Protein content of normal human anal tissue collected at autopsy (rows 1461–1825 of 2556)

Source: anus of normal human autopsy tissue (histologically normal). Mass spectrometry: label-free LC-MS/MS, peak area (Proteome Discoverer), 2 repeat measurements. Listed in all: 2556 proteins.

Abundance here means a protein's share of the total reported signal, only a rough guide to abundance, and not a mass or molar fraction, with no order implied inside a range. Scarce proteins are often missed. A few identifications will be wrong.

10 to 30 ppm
- ABHD10 (Palmitoyl-protein thioesterase ABHD10, mitochondrial)
- ACAA1 (3-ketoacyl-CoA thiolase, peroxisomal)
- ACAT2 (Acetyl-CoA acetyltransferase, cytosolic)
- ACOT1 (Acyl-coenzyme A thioesterase 1)
- ACOX1 (Peroxisomal acyl-coenzyme A oxidase 1)
- ACSL1 (Long-chain-fatty-acid--CoA ligase 1)
- ACYP1 (Acylphosphatase-1)
- ACYP2 (Acylphosphatase-2)
- ADIPOQ (Adiponectin)
- ADPRS (ADP-ribosylhydrolase ARH3)
- ADRM1 (Proteasomal ubiquitin receptor ADRM1)
- ADSS1 (Adenylosuccinate synthetase isozyme 1)
- ADSS2 (Adenylosuccinate synthetase isozyme 2)
- AGPAT3 (1-acyl-sn-glycerol-3-phosphate acyltransferase gamma)
- AHCYL1 (S-adenosylhomocysteine hydrolase-like protein 1)
- AHCYL2 (Adenosylhomocysteinase 3)
- AHSP (Alpha-hemoglobin-stabilizing protein)
- ALDH5A1 (Succinate-semialdehyde dehydrogenase, mitochondrial)
- ANG (Angiogenin)
- ANKFY1 (Rabankyrin-5)
- ANKRD2 (Ankyrin repeat domain-containing protein 2)
- ANXA11 (Annexin A11)
- ANXA3 (Annexin A3)
- AP2S1 (AP-2 complex subunit sigma)
- AP3B1 (AP-3 complex subunit beta-1)
- APOM (Apolipoprotein M)
- ARFIP1 (Arfaptin-1)
- ARG1 (Arginase-1)
- ARPC1A (Actin-related protein 2/3 complex subunit 1A)
- ATP2B3 (Plasma membrane calcium-transporting ATPase 3)
- ATP5MF (ATP synthase F(0) complex subunit f, mitochondrial)
- ATP5MK (ATP synthase F(0) complex subunit k, mitochondrial)
- ATP6V0D1 (V-type proton ATPase subunit d 1)
- BAG2 (BAG family molecular chaperone regulator 2)
- BANF1 (Barrier-to-autointegration factor)
- BCKDHB (2-oxoisovalerate dehydrogenase subunit beta, mitochondrial)
- BLM (RecQ-like DNA helicase BLM)
- BROX (BRO1 domain-containing protein BROX)
- BST2 (Bone marrow stromal antigen 2)
- BTD (Biotinidase)
- BTF3 (Transcription factor BTF3)
- BZW1 (eIF5-mimic protein 2)
- BZW2 (eIF5-mimic protein 1)
- C1RL (Complement C1r subcomponent-like protein)
- C2 (Complement C2)
- C8A (Complement component C8 alpha chain)
- C8B (Complement component C8 beta chain)
- CA12 (Carbonic anhydrase 12)
- CAB39L (Calcium-binding protein 39-like)
- CAPRIN1 (Caprin-1)
- CARS1 (Cysteine--tRNA ligase, cytoplasmic)
- CASKIN2 (Caskin-2)
- CCDC198 (Factor associated with metabolism and energy)
- CD151 (CD151 antigen)
- CDV3 (Protein CDV3 homolog)
- CHID1 (Chitinase domain-containing protein 1)
- CHORDC1 (Cysteine and histidine-rich domain-containing protein 1)
- CHP1 (Calcineurin B homologous protein 1)
- CMBL (Carboxymethylenebutenolidase homolog)
- CMPK1 (UMP-CMP kinase)
- CNPY2 (Protein canopy homolog 2)
- CNRIP1 (CB1 cannabinoid receptor-interacting protein 1)
- COL15A1 (Collagen alpha-1(XV) chain)
- COPA (Coatomer subunit alpha)
- COPE (Coatomer subunit epsilon)
- COPS4 (COP9 signalosome complex subunit 4)
- COPS5 (COP9 signalosome complex subunit 5)
- COPS7A (COP9 signalosome complex subunit 7a)
- COPS7B (COP9 signalosome complex subunit 7b)
- CORO1B (Coronin-1B)
- CPNE2 (Copine-2)
- CPNE4 (Copine-4)
- CPNE5 (Copine-5)
- CPNE6 (Copine-6)
- CPNE7 (Copine-7)
- CPNE8 (Copine-8)
- CPNE9 (Copine-9)
- CPVL (Probable serine carboxypeptidase CPVL)
- CRABP1 (Cellular retinoic acid-binding protein 1)
- CRAT (Carnitine O-acetyltransferase)
- CRYBG1 (Beta/gamma crystallin domain-containing protein 1)
- CSRP2 (Cysteine and glycine-rich protein 2)
- CTBP1 (C-terminal-binding protein 1)
- CTHRC1 (Collagen triple helix repeat-containing protein 1)
- CTNND1 (Catenin delta-1)
- CTTN (Src substrate cortactin)
- CUL2 (Cullin-2)
- CXCL12 (Stromal cell-derived factor 1)
- CYFIP1 (Cytoplasmic FMR1-interacting protein 1)
- DAB2 (Disabled homolog 2)
- DBN1 (Drebrin)
- DBNL (Drebrin-like protein)
- DCLK1 (Serine/threonine-protein kinase DCLK1)
- DCPS (m7GpppX diphosphatase)
- DCTD (Deoxycytidylate deaminase)
- DDOST (Dolichyl-diphosphooligosaccharide--protein glycosyltransferase 48 kDa subunit)
- DDX3Y (ATP-dependent RNA helicase DDX3Y)
- DIAPH1 (Protein diaphanous homolog 1)
- DNAJB1 (DnaJ homolog subfamily B member 1)
- DNAJB4 (DnaJ homolog subfamily B member 4)
- DNM1L (Dynamin-1-like protein)
- DNM2 (Dynamin-2)
- DPP3 (Dipeptidyl peptidase 3)
- DRC7 (Dynein regulatory complex subunit 7)
- DRG1 (Developmentally-regulated GTP-binding protein 1)
- DSC1 (Desmocollin-1)
- DYNLRB1 (Dynein light chain roadblock-type 1)
- DYSF (Dysferlin)
- ECI1 (Enoyl-CoA delta isomerase 1, mitochondrial)
- EFHD1 (EF-hand domain-containing protein D1)
- EHD1 (EH domain-containing protein 1)
- EIF2S3 (Eukaryotic translation initiation factor 2 subunit 3)
- EIF3E (Eukaryotic translation initiation factor 3 subunit E)
- EIF3I (Eukaryotic translation initiation factor 3 subunit I)
- EIF3L (Eukaryotic translation initiation factor 3 subunit L)
- EIF4B (Eukaryotic translation initiation factor 4B)
- EIF5B (Eukaryotic translation initiation factor 5B)
- EML1 (Echinoderm microtubule-associated protein-like 1)
- EPS8L2 (Epidermal growth factor receptor kinase substrate 8-like protein 2)
- ERGIC1 (Endoplasmic reticulum-Golgi intermediate compartment protein 1)
- ERVMER34-1 (Endogenous retroviral envelope protein HEMO)
- ESYT2 (Extended synaptotagmin-2)
- ETHE1 (Persulfide dioxygenase ETHE1, mitochondrial)
- EWSR1 (RNA-binding protein EWS)
- EXOC3L4 (Exocyst complex component 3-like protein 4)
- F9 (Coagulation factor IX)
- FBLN5 (Fibulin-5)
- FBXO2 (F-box only protein 2)
- FETUB (Fetuin-B)
- FGL2 (Fibroleukin)
- FKBP2 (Peptidyl-prolyl cis-trans isomerase FKBP2)
- FKBP9 (Peptidyl-prolyl cis-trans isomerase FKBP9)
- FLII (Protein flightless-1 homolog)
- FMC1 (Protein FMC1 homolog)
- GALM (Galactose mutarotase)
- GCLC (Glutamate--cysteine ligase catalytic subunit)
- GCSH (Glycine cleavage system H protein, mitochondrial)
- GLRX3 (Glutaredoxin-3)
- GLS (Glutaminase kidney isoform, mitochondrial)
- GMPPA (Mannose-1-phosphate guanylyltransferase regulatory subunit alpha)
- GMPR2 (GMP reductase 2)
- GMPS (GMP synthase [glutamine-hydrolyzing])
- GORASP2 (Golgi reassembly-stacking protein 2)
- GPRIN1 (G protein-regulated inducer of neurite outgrowth 1)
- GPS1 (COP9 signalosome complex subunit 1)
- HAAO (3-hydroxyanthranilate 3,4-dioxygenase)
- HACD3 (Very-long-chain (3R)-3-hydroxyacyl-CoA dehydratase 3)
- HAL (Histidine ammonia-lyase)
- HDAC1 (Histone deacetylase 1)
- HDHD2 (Haloacid dehalogenase-like hydrolase domain-containing protein 2)
- HDLBP (Vigilin)
- HEXA (Beta-hexosaminidase subunit alpha)
- HIBADH (3-hydroxyisobutyrate dehydrogenase, mitochondrial)
- HIBCH (3-hydroxyisobutyryl-CoA hydrolase, mitochondrial)
- HKDC1 (Hexokinase HKDC1)
- HMGCL (Hydroxymethylglutaryl-CoA lyase, mitochondrial)
- HNRNPUL2 (Heterogeneous nuclear ribonucleoprotein U-like protein 2)
- HOPX (Homeodomain-only protein)
- HRAS (GTPase HRas)
- HSPA12B (Heat shock 70 kDa protein 12B)
- HSPBP1 (Hsp70-binding protein 1)
- HUWE1 (E3 ubiquitin-protein ligase HUWE1)
- IARS1 (Isoleucine--tRNA ligase, cytoplasmic)
- IARS2 (Isoleucine--tRNA ligase, mitochondrial)
- IGKV4-1 (Immunoglobulin kappa variable 4-1)
- IGLV3-25 (Immunoglobulin lambda variable 3-25)
- IPO5 (Importin-5)
- IQGAP2 (Ras GTPase-activating-like protein IQGAP2)
- ITGA5 (Integrin alpha-5)
- ITIH3 (Inter-alpha-trypsin inhibitor heavy chain H3)
- JCHAIN (Immunoglobulin J chain)
- KPNA3 (Importin subunit alpha-4)
- KPNA4 (Importin subunit alpha-3)
- KRT18 (Keratin, type I cytoskeletal 18)
- KRT35 (Keratin, type I cuticular Ha5)
- KRT36 (Keratin, type I cuticular Ha6)
- KRT38 (Keratin, type I cuticular Ha8)
- LAD1 (Ladinin-1)
- LAMTOR1 (Ragulator complex protein LAMTOR1)
- LAMTOR2 (Ragulator complex protein LAMTOR2)
- LASP1 (LIM and SH3 domain protein 1)
- LBP (Lipopolysaccharide-binding protein)
- LCN2 (Neutrophil gelatinase-associated lipocalin)
- LGMN (Legumain)
- LIMS1 (LIM and senescent cell antigen-like-containing domain protein 1)
- LIN7C (Protein lin-7 homolog C)
- LONP1 (Lon protease homolog, mitochondrial)
- LSS (Lanosterol synthase)
- LTBP2 (Latent-transforming growth factor beta-binding protein 2)
- LYPLA2 (Acyl-protein thioesterase 2)
- LYPLAL1 (Lysophospholipase-like protein 1)
- LYVE1 (Lymphatic vessel endothelial hyaluronic acid receptor 1)
- M6PR (Cation-dependent mannose-6-phosphate receptor)
- MAT1A (S-adenosylmethionine synthase isoform type-1)
- MCCC2 (Methylcrotonoyl-CoA carboxylase beta chain, mitochondrial)
- MGST1 (Microsomal glutathione S-transferase 1)
- MLEC (Malectin)
- MOGS (Mannosyl-oligosaccharide glucosidase)
- MTCH2 (Mitochondrial carrier homolog 2)
- MTMR2 (Phosphatidylinositol-3,5-bisphosphate 3-phosphatase MTMR2)
- MYCBP (c-Myc-binding protein)
- MYG1 (MYG1 exonuclease)
- MYO1D (Unconventional myosin-Id)
- MYOM3 (Myomesin-3)
- NDRG3 (Protein NDRG3)
- NDUFA12 (NADH dehydrogenase [ubiquinone] 1 alpha subcomplex subunit 12)
- NDUFA9 (NADH dehydrogenase [ubiquinone] 1 alpha subcomplex subunit 9, mitochondrial)
- NDUFB10 (NADH dehydrogenase [ubiquinone] 1 beta subcomplex subunit 10)
- NDUFB4 (NADH dehydrogenase [ubiquinone] 1 beta subcomplex subunit 4)
- NDUFS6 (NADH dehydrogenase [ubiquinone] iron-sulfur protein 6, mitochondrial)
- NLN (Neurolysin, mitochondrial)
- NOL3 (Nucleolar protein 3)
- NONO (Non-POU domain-containing octamer-binding protein)
- NRP1 (Neuropilin-1)
- NUDC (Nuclear migration protein nudC)
- NUDT21 (Cleavage and polyadenylation specificity factor subunit 5)
- NUDT5 (ADP-sugar pyrophosphatase)
- NUMA1 (Nuclear mitotic apparatus protein 1)
- OAT (Ornithine aminotransferase, mitochondrial)
- OLA1 (Obg-like ATPase 1)
- OPA1 (Dynamin-like GTPase OPA1, mitochondrial)
- P2RX2 (P2X purinoceptor 2)
- P3H1 (Prolyl 3-hydroxylase 1)
- PADI2 (Protein-arginine deiminase type-2)
- PAXX (Protein PAXX)
- PCNA (Proliferating cell nuclear antigen)
- PCNP (PEST proteolytic signal-containing nuclear protein)
- PCOLCE (Procollagen C-endopeptidase enhancer 1)
- PDHA1 (Pyruvate dehydrogenase E1 component subunit alpha, somatic form, mitochondrial)
- PDLIM5 (PDZ and LIM domain protein 5)
- PDPR (Pyruvate dehydrogenase phosphatase regulatory subunit, mitochondrial)
- PEPD (Xaa-Pro dipeptidase)
- PFDN5 (Prefoldin subunit 5)
- PGP (Glycerol-3-phosphate phosphatase)
- PGRMC2 (Membrane-associated progesterone receptor component 2)
- PITPNA (Phosphatidylinositol transfer protein alpha isoform)
- PKP1 (Plakophilin-1)
- PLBD1 (Phospholipase B-like 1)
- PLCD1 (1-phosphatidylinositol 4,5-bisphosphate phosphodiesterase delta-1)
- PNPO (Pyridoxine-5'-phosphate oxidase)
- POFUT1 (GDP-fucose protein O-fucosyltransferase 1)
- POGLUT3 (Protein O-glucosyltransferase 3)
- PPM1F (Protein phosphatase 1F)
- PPME1 (Protein phosphatase methylesterase 1)
- PPP1R12A (Protein phosphatase 1 regulatory subunit 12A)
- PPP1R14A (Protein phosphatase 1 regulatory subunit 14A)
- PPP4C (Serine/threonine-protein phosphatase 4 catalytic subunit)
- PPP5C (Serine/threonine-protein phosphatase 5)
- PRCP (Lysosomal Pro-X carboxypeptidase)
- PRKAR1A (cAMP-dependent protein kinase type I-alpha regulatory subunit)
- PROS1 (Vitamin K-dependent protein S)
- PRPF19 (Pre-mRNA-processing factor 19)
- PRPSAP2 (Phosphoribosyl pyrophosphate synthase-associated protein 2)
- PSAT1 (Phosphoserine aminotransferase)
- PSMB1 (Proteasome subunit beta type-1)
- PSMB3 (Proteasome subunit beta type-3)
- PSMB9 (Proteasome subunit beta type-9)
- PSMC1 (26S proteasome regulatory subunit 4)
- PSMC2 (26S proteasome regulatory subunit 7)
- PSMC4 (26S proteasome regulatory subunit 6B)
- PSMD12 (26S proteasome non-ATPase regulatory subunit 12)
- PSMD13 (26S proteasome non-ATPase regulatory subunit 13)
- PSMD9 (26S proteasome non-ATPase regulatory subunit 9)
- PSME3 (Proteasome activator complex subunit 3)
- PTGFRN (Prostaglandin F2 receptor negative regulator)
- PTGS1 (Prostaglandin G/H synthase 1)
- PTK2 (Focal adhesion kinase 1)
- PTPA (Serine/threonine-protein phosphatase 2A activator)
- QARS1 (Glutamine--tRNA ligase)
- RALA (Ras-related protein Ral-A)
- RALB (Ras-related protein Ral-B)
- RALYL (RNA-binding Raly-like protein)
- RAP2A (Ras-related protein Rap-2a)
- RAP2B (Ras-related protein Rap-2b)
- RECQL (ATP-dependent DNA helicase Q1)
- RELA (Transcription factor p65)
- RO60 (RNA-binding protein RO60)
- ROCK2 (Rho-associated protein kinase 2)
- RPA2 (Replication protein A 32 kDa subunit)
- RPL18A (Large ribosomal subunit protein eL20)
- RPL26L1 (Ribosomal protein uL24-like)
- RPL28 (Large ribosomal subunit protein eL28)
- RPL32 (Large ribosomal subunit protein eL32)
- RPL34 (Large ribosomal subunit protein eL34)
- RPL35A (Large ribosomal subunit protein eL33)
- RPL37A (Large ribosomal subunit protein eL43)
- RPL3L (Ribosomal protein uL3-like)
- RPL9 (Large ribosomal subunit protein uL6)
- RPS17 (Small ribosomal subunit protein eS17)
- RRAGA (Ras-related GTP-binding protein A)
- RUVBL2 (RuvB-like 2)
- S100A16 (Protein S100-A16)
- SAMM50 (Sorting and assembly machinery component 50 homolog)
- SBDS (Ribosome maturation protein SBDS)
- SCPEP1 (Retinoid-inducible serine carboxypeptidase)
- SELENOF (Selenoprotein F)
- SELENOW (Selenoprotein W)
- SERPINA4 (Kallistatin)
- SF1 (Splicing factor 1)
- SF3B3 (Splicing factor 3B subunit 3)
- SGTA (Small glutamine-rich tetratricopeptide repeat-containing protein alpha)
- SLC22A2 (Solute carrier family 22 member 2)
- SLC25A1 (Tricarboxylate transport protein, mitochondrial)
- SLC25A20 (Mitochondrial carnitine/acylcarnitine carrier protein)
- SLC2A1 (Solute carrier family 2, facilitated glucose transporter member 1)
- SLC2A2 (Solute carrier family 2, facilitated glucose transporter member 2)
- SLIRP (SRA stem-loop-interacting RNA-binding protein, mitochondrial)
- SMTN (Smoothelin)
- SMYD1 (Histone-lysine N-methyltransferase SMYD1)
- SND1 (Staphylococcal nuclease domain-containing protein 1)
- SNRNP70 (U1 small nuclear ribonucleoprotein 70 kDa)
- SNRPD3 (Small nuclear ribonucleoprotein Sm D3)
- SNU13 (NHP2-like protein 1)
- SNX6 (Sorting nexin-6)
- SPG11 (Spatacsin)
- SPTA1 (Spectrin alpha chain, erythrocytic 1)
- SRP14 (Signal recognition particle 14 kDa protein)
- SRP72 (Signal recognition particle subunit SRP72)
- SSC5D (Soluble scavenger receptor cysteine-rich domain-containing protein SSC5D)
- SSR4 (Translocon-associated protein subunit delta)
- STEAP4 (Metalloreductase STEAP4)
- STK24 (Serine/threonine-protein kinase 24)
- STK25 (Serine/threonine-protein kinase 25)
- STK26 (Serine/threonine-protein kinase 26)
- SYNPO2 (Synaptopodin-2)
- TAF15 (TATA-binding protein-associated factor 2N)
- TECR (Very-long-chain enoyl-CoA reductase)
- THBS2 (Thrombospondin-2)
- TIGAR (Fructose-2,6-bisphosphatase TIGAR)
- TIMP3 (Metalloproteinase inhibitor 3)
- TMED9 (Transmembrane emp24 domain-containing protein 9)
- TNKS1BP1 (182 kDa tankyrase-1-binding protein)
- TOLLIP (Toll-interacting protein)
- TPD52 (Tumor protein D52)
- TPP2 (Tripeptidyl-peptidase 2)
- TRA2A (Transformer-2 protein homolog alpha)
- TRIM25 (E3 ubiquitin/ISG15 ligase TRIM25)
- TRIM47 (E3 ubiquitin-protein ligase TRIM47)
- TRIP10 (Cdc42-interacting protein 4)
- TSN (Translin)
- TSPYL4 (Testis-specific Y-encoded-like protein 4)
- TSTD1 (Thiosulfate:glutathione sulfurtransferase)
- UBA3 (NEDD8-activating enzyme E1 catalytic subunit)
- UBA6 (Ubiquitin-like modifier-activating enzyme 6)
- UBE2D2 (Ubiquitin-conjugating enzyme E2 D2)
- UBE2D3 (Ubiquitin-conjugating enzyme E2 D3)
- UBE2L5 (Ubiquitin-conjugating enzyme E2 L5)
- UBQLN1 (Ubiquilin-1)
- UCHL3 (Ubiquitin carboxyl-terminal hydrolase isozyme L3)
- UFD1 (Ubiquitin recognition factor in ER-associated degradation protein 1)
- UFL1 (E3 UFM1-protein ligase 1)
- UPF1 (Regulator of nonsense transcripts 1)
- UQCRFS1P1 (Putative cytochrome b-c1 complex subunit Rieske-like protein 1)
- USO1 (General vesicular transport factor p115)
- UTRN (Utrophin)
- UVRAG (UV radiation resistance-associated gene protein)
- VAPA (Vesicle-associated membrane protein-associated protein A)
- VASP (Vasodilator-stimulated phosphoprotein)
- VPS13C (Intermembrane lipid transfer protein VPS13C)
- VPS26A (Vacuolar protein sorting-associated protein 26A)
- VPS4A (Vacuolar protein sorting-associated protein 4A)
- VPS4B (Vacuolar protein sorting-associated protein 4B)
- VTA1 (Vacuolar protein sorting-associated protein VTA1 homolog)
- YARS1 (Tyrosine--tRNA ligase, cytoplasmic)
- ZNF207 (BUB3-interacting and GLEBS motif-containing protein ZNF207)